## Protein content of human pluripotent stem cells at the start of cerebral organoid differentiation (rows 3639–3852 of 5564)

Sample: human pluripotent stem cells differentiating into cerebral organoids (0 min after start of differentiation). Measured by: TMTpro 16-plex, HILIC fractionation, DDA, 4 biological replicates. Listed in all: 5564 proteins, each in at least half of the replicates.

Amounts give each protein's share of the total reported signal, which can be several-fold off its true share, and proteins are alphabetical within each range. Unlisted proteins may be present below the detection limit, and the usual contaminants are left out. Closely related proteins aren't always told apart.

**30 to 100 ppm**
• ABR Active breakpoint cluster region-related protein [Q12979]
• AKAP1 A-kinase anchor protein 1, mitochondrial [Q92667]
• AKAP11 A-kinase anchor protein 11 [Q9UKA4]
• ALKBH5 RNA demethylase ALKBH5 [Q6P6C2]
• ANGEL2 Protein angel homolog 2 [Q5VTE6]
• ATAD2 ATPase family AAA domain-containing protein 2 [Q6PL18]
• BDH1 D-beta-hydroxybutyrate dehydrogenase, mitochondrial [Q02338]
• BICD1 Protein bicaudal D homolog 1 [Q96G01]
• BOLA2 BolA-like protein 2 [Q9H3K6]
• BUD31 Protein BUD31 homolog [P41223]
• CAMK1/CAMK1D Calcium/calmodulin-dependent protein kinase type 1 [Q14012]
• CDK7 Cyclin-dependent kinase 7 [P50613]
• CEP162 Centrosomal protein of 162 kDa [Q5TB80]
• CHTOP Chromatin target of PRMT1 protein [Q9Y3Y2]
• CLIP2 CAP-Gly domain-containing linker protein 2 [Q9UDT6]
• CLP1 Polyribonucleotide 5'-hydroxyl-kinase Clp1 [Q92989]
• CMSS1 Protein CMSS1 [Q9BQ75]
• CORO1A Coronin-1A [P31146]
• COX7A2L Cytochrome c oxidase subunit 7A2-like, mitochondrial [O14548]
• CWF19L1 CWF19-like protein 1 [Q69YN2]
• DDA1 DET1- and DDB1-associated protein 1 [Q9BW61]
• DERL1 Derlin-1 [Q9BUN8]
• DHRS7B Dehydrogenase/reductase SDR family member 7B [Q6IAN0]
• DHX33 ATP-dependent RNA helicase DHX33 [Q9H6R0]
• DNAAF2 Protein kintoun [Q9NVR5]
• DNAH3 Dynein axonemal heavy chain 3 [Q8TD57]
• DUS2 tRNA-dihydrouridine(20) synthase [NAD(P)+]-like [Q9NX74]
• EI24 Etoposide-induced protein 2.4 homolog [O14681]
• EXTL2 Exostosin-like 2 [Q9UBQ6]
• FAM133B Protein FAM133B [Q5BKY9]
• FAM210A Protein FAM210A [Q96ND0]
• FBXL18 F-box/LRR-repeat protein 18 [Q96ME1]
• FXR2 RNA-binding protein FXR2 [P51116]
• HIF1AN Hypoxia-inducible factor 1-alpha inhibitor [Q9NWT6]
• HMG20A High mobility group protein 20A [Q9NP66]
• HSPG2 Basement membrane-specific heparan sulfate proteoglycan core protein [P98160]
• MAP1LC3B/MAP1LC3B2 Microtubule-associated protein 1 light chain 3 beta [Q9GZQ8]
• MASTL Serine/threonine-protein kinase greatwall [Q96GX5]
• MED24 Mediator of RNA polymerase II transcription subunit 24 [O75448]
• MELK Maternal embryonic leucine zipper kinase [Q14680]
• MRPL41 Large ribosomal subunit protein mL41 [Q8IXM3]
• MRPS14 Small ribosomal subunit protein uS14m [O60783]
• NECTIN2 Nectin-2 [Q92692]
• NPC1 NPC intracellular cholesterol transporter 1 [O15118]
• PYCARD Apoptosis-associated speck-like protein containing a CARD [Q9ULZ3]
• QSOX2 Sulfhydryl oxidase 2 [Q6ZRP7]
• RPUSD4 Pseudouridylate synthase RPUSD4, mitochondrial [Q96CM3]
• SAP30 Histone deacetylase complex subunit SAP30 [O75446]
• SCAF1 Splicing factor, arginine/serine-rich 19 [Q9H7N4]
• SCLT1 Sodium channel and clathrin linker 1 [Q96NL6]
• SFXN2 Sideroflexin-2 [Q96NB2]
• SKP2 S-phase kinase-associated protein 2 [Q13309]
• SLC38A2 Sodium-coupled neutral amino acid symporter 2 [Q96QD8]
• SMARCAL1 SWI/SNF-related matrix-associated actin-dependent regulator of chromatin subfamily A-like protein 1 [Q9NZC9]
• SS18 Protein SSXT [Q15532]
• TAF6 Transcription initiation factor TFIID subunit 6 [P49848]
• TBC1D5 TBC1 domain family member 5 [Q92609]
• TGFBR1 TGF-beta receptor type-1 [P36897]
• TGOLN2 Trans-Golgi network integral membrane protein 2 [O43493]
• TMEM263 Transmembrane protein 263 [Q8WUH6]
• TRAF2 TNF receptor-associated factor 2 [Q12933]
• TRAPPC11 Trafficking protein particle complex subunit 11 [Q7Z392]
• TRIM36 E3 ubiquitin-protein ligase TRIM36 [Q9NQ86]
• TXNDC12 Thioredoxin domain-containing protein 12 [O95881]
• UBE2V2 Ubiquitin-conjugating enzyme E2 variant 2 [Q15819]
• USP3 Ubiquitin carboxyl-terminal hydrolase 3 [Q9Y6I4]
• VAV2 Guanine nucleotide exchange factor VAV2 [P52735]
• VRK2 Serine/threonine-protein kinase VRK2 [Q86Y07]
• ZC2HC1A Zinc finger C2HC domain-containing protein 1A [Q96GY0]
• ZNF687 Zinc finger protein 687 [Q8N1G0]
• ZNF770 Zinc finger protein 770 [Q6IQ21]
• ZNF830 Zinc finger protein 830 [Q96NB3]
• ZSCAN10 Zinc finger and SCAN domain-containing protein 10 [Q96SZ4]

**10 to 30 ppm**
• ABCC1 Multidrug resistance-associated protein 1 [P33527]
• ABHD12 Lysophosphatidylserine lipase ABHD12 [Q8N2K0]
• ACAD8 Isobutyryl-CoA dehydrogenase, mitochondrial [Q9UKU7]
• ADPGK ADP-dependent glucokinase [Q9BRR6]
• AKAP9 A-kinase anchor protein 9 [Q99996]
• AMPH Amphiphysin [P49418]
• ARMH3 Armadillo-like helical domain-containing protein 3 [Q5T2E6]
• ASRGL1 Isoaspartyl peptidase/L-asparaginase [Q7L266]
• AUP1 Lipid droplet-regulating VLDL assembly factor AUP1 [Q9Y679]
• BAIAP2 BAR/IMD domain-containing adapter protein 2 [Q9UQB8]
• BCL7A B-cell CLL/lymphoma 7 protein family member A [Q4VC05]
• BCOR BCL-6 corepressor [Q6W2J9]
• BMI1 Polycomb complex protein BMI-1 [P35226]
• BOD1 Biorientation of chromosomes in cell division protein 1 [Q96IK1]
• BUD23 18S rRNA (guanine-N(7))-methyltransferase [O43709]
• C8orf33 UPF0488 protein C8orf33 [Q9H7E9]
• CARS2 Probable cysteine--tRNA ligase, mitochondrial [Q9HA77]
• CASC3 Protein CASC3 [O15234]
• CC2D1B Coiled-coil and C2 domain-containing protein 1B [Q5T0F9]
• CDK2AP1/CDK2AP2 Cyclin-dependent kinase 2-associated protein 1 [O14519]
• CETN3 Centrin-3 [O15182]
• CFAP20 Cilia- and flagella-associated protein 20 [Q9Y6A4]
• CNNM3 Metal transporter CNNM3 [Q8NE01]
• COASY Bifunctional coenzyme A synthase [Q13057]
• CREBBP CREB-binding protein [Q92793]
• CRTC1 CREB-regulated transcription coactivator 1 [Q6UUV9]
• CTNNAL1 Alpha-catulin [Q9UBT7]
• DAPK3 Death-associated protein kinase 3 [O43293]
• DCLK1 Serine/threonine-protein kinase DCLK1 [O15075]
• DCTD Deoxycytidylate deaminase [P32321]
• DCTN5 Dynactin subunit 5 [Q9BTE1]
• DENND1A DENN domain-containing protein 1A [Q8TEH3]
• DHODH Dihydroorotate dehydrogenase (quinone), mitochondrial [Q02127]
• DLG3 Disks large homolog 3 [Q92796]
• DNAJC16 DnaJ homolog subfamily C member 16 [Q9Y2G8]
• DNAJC21 DnaJ homolog subfamily C member 21 [Q5F1R6]
• DUSP23 Dual specificity protein phosphatase 23 [Q9BVJ7]
• ENPP4 Bis(5'-adenosyl)-triphosphatase ENPP4 [Q9Y6X5]
• EPB41L1 Band 4.1-like protein 1 [Q9H4G0]
• FAM120A Constitutive coactivator of PPAR-gamma-like protein 1 [Q9NZB2]
• FAM131B Protein FAM131B [Q86XD5]
• FAT3 Protocadherin Fat 3 [Q8TDW7]
• FHOD1 FH1/FH2 domain-containing protein 1 [Q9Y613]
• FXYD6 FXYD domain-containing ion transport regulator 6 [Q9H0Q3]
• GINS2 DNA replication complex GINS protein PSF2 [Q9Y248]
• GOLGA3 Golgin subfamily A member 3 [Q08378]
• GPAT4 Glycerol-3-phosphate acyltransferase 4 [Q86UL3]
• GTF2A2 Transcription initiation factor IIA subunit 2 [P52657]
• GTPBP6 Putative GTP-binding protein 6 [O43824]
• GUSB Beta-glucuronidase [P08236]
• HACD2 Very-long-chain (3R)-3-hydroxyacyl-CoA dehydratase 2 [Q6Y1H2]
• HINT2 Adenosine 5'-monophosphoramidase HINT2 [Q9BX68]
• ICE2 Little elongation complex subunit 2 [Q659A1]
• IGFBP2 Insulin-like growth factor-binding protein 2 [P18065]
• INTS4 Integrator complex subunit 4 [Q96HW7]
• ISG20L2 Interferon-stimulated 20 kDa exonuclease-like 2 [Q9H9L3]
• ITM2B Integral membrane protein 2B [Q9Y287]
• JAM3 Junctional adhesion molecule C [Q9BX67]
• KIF1C Kinesin-like protein KIF1C [O43896]
• KLC4 Kinesin light chain 4 [Q9NSK0]
• LIN28B Protein lin-28 homolog B [Q6ZN17]
• MALT1 Mucosa-associated lymphoid tissue lymphoma translocation protein 1 [Q9UDY8]
• MAP2K4 Dual specificity mitogen-activated protein kinase kinase 4 [P45985]
• MAU2 MAU2 chromatid cohesion factor homolog [Q9Y6X3]
• MECP2 Methyl-CpG-binding protein 2 [P51608]
• MED17 Mediator of RNA polymerase II transcription subunit 17 [Q9NVC6]
• MFSD10 Major facilitator superfamily domain-containing protein 10 [Q14728]
• MGST3 Glutathione S-transferase 3, mitochondrial [O14880]
• MRPL20 Large ribosomal subunit protein bL20m [Q9BYC9]
• MRPL51 Large ribosomal subunit protein mL51 [Q4U2R6]
• MRPS33 Small ribosomal subunit protein mS33 [Q9Y291]
• MYO5A Unconventional myosin-Va [Q9Y4I1]
• NBEA Neurobeachin [Q8NFP9]
• NCKIPSD NCK-interacting protein with SH3 domain [Q9NZQ3]
• NCS1 Neuronal calcium sensor 1 [P62166]
• NDRG2 Protein NDRG2 [Q9UN36]
• NDUFAF3 NADH dehydrogenase [ubiquinone] 1 alpha subcomplex assembly factor 3 [Q9BU61]
• NDUFB6 NADH dehydrogenase [ubiquinone] 1 beta subcomplex subunit 6 [O95139]
• NFKB2 Nuclear factor NF-kappa-B p100 subunit [Q00653]
• NSRP1 Nuclear speckle splicing regulatory protein 1 [Q9H0G5]
• PALS1 Protein PALS1 [Q8N3R9]
• PAN2 PAN2-PAN3 deadenylation complex catalytic subunit PAN2 [Q504Q3]
• PAPOLG Poly(A) polymerase gamma [Q9BWT3]
• PASK PAS domain-containing serine/threonine-protein kinase [Q96RG2]
• PDCL3 Phosducin-like protein 3 [Q9H2J4]
• PDLIM4 PDZ and LIM domain protein 4 [P50479]
• PDPK1/PDPK2P 3-phosphoinositide-dependent protein kinase 1 [O15530]
• PDXP Chronophin [Q96GD0]
• PI4K2A Phosphatidylinositol 4-kinase type 2-alpha [Q9BTU6]
• PIH1D1 PIH1 domain-containing protein 1 [Q9NWS0]
• PIP4K2A Phosphatidylinositol 5-phosphate 4-kinase type-2 alpha [P48426]
• PIPOX Peroxisomal sarcosine oxidase [Q9P0Z9]
• POLB DNA polymerase beta [P06746]
• POLR3B DNA-directed RNA polymerase III subunit RPC2 [Q9NW08]
• POLR3D DNA-directed RNA polymerase III subunit RPC4 [P05423]
• PON2 Serum paraoxonase/arylesterase 2 [Q15165]
• POP4 Ribonuclease P protein subunit p29 [O95707]
• PROM1 Prominin-1 [O43490]
• QTRT1 Queuine tRNA-ribosyltransferase catalytic subunit 1 [Q9BXR0]
• RAB6B Ras-related protein Rab-6B [Q9NRW1]
• RABL2B/RABL2A Rab-like protein 2B [Q9UNT1]
• RB1 Retinoblastoma-associated protein [P06400]
• RBX1 E3 ubiquitin-protein ligase RBX1 [P62877]
• RMI1 RecQ-mediated genome instability protein 1 [Q9H9A7]
• RPLP2 Large ribosomal subunit protein P2 [P05387]
• S100A4 Protein S100-A4 [P26447]
• SEC16A Protein transport protein Sec16A [O15027]
• SETMAR Histone-lysine N-methyltransferase SETMAR [Q53H47]
• SGSH N-sulphoglucosamine sulphohydrolase [P51688]
• SLC25A12 Electrogenic aspartate/glutamate antiporter SLC25A12, mitochondrial [O75746]
• SLC39A10 Zinc transporter ZIP10 [Q9ULF5]
• SLC4A7 Sodium bicarbonate cotransporter 3 [Q9Y6M7]
• SMG7 Nonsense-mediated mRNA decay factor SMG7 [Q92540]
• SNAP29 Synaptosomal-associated protein 29 [O95721]
• SNRPN Small nuclear ribonucleoprotein-associated protein N [P63162]
• SPATS2L SPATS2-like protein [Q9NUQ6]
• STK24 Serine/threonine-protein kinase 24 [Q9Y6E0]
• STX16 Syntaxin-16 [O14662]
• SUGP1 SURP and G-patch domain-containing protein 1 [Q8IWZ8]
• SYF2 Pre-mRNA-splicing factor SYF2 [O95926]
• SYP Synaptophysin [P08247]
• SYT6 Synaptotagmin-6 [Q5T7P8]
• TAF5 Transcription initiation factor TFIID subunit 5 [Q15542]
• TCEAL3 Transcription elongation factor A protein-like 3 [Q969E4]
• TDP2 Tyrosyl-DNA phosphodiesterase 2 [O95551]
• TENM4 Teneurin-4 [Q6N022]
• TMEM106B Transmembrane protein 106B [Q9NUM4]
• TMEM9 Proton-transporting V-type ATPase complex assembly regulator TMEM9 [Q9P0T7]
• TOM1L1 TOM1-like protein 1 [O75674]
• TTC5 Tetratricopeptide repeat protein 5 [Q8N0Z6]
• UQCC1 Ubiquinol-cytochrome c reductase complex assembly factor 1 [Q9NVA1]
• URI1 Unconventional prefoldin RPB5 interactor 1 [O94763]
• USP13 Ubiquitin carboxyl-terminal hydrolase 13 [Q92995]
• WDR45B WD repeat domain phosphoinositide-interacting protein 3 [Q5MNZ6]
• WDR62 WD repeat-containing protein 62 [O43379]
• YES1 Tyrosine-protein kinase Yes [P07947]
• YTHDC2 3'-5' RNA helicase YTHDC2 [Q9H6S0]
• ZBTB10 Zinc finger and BTB domain-containing protein 10 [Q96DT7]
• ZNF518B Zinc finger protein 518B [Q9C0D4]
• ZNF93 Zinc finger protein 93 [P35789]
• ZUP1 Zinc finger-containing ubiquitin peptidase 1 [Q96AP4]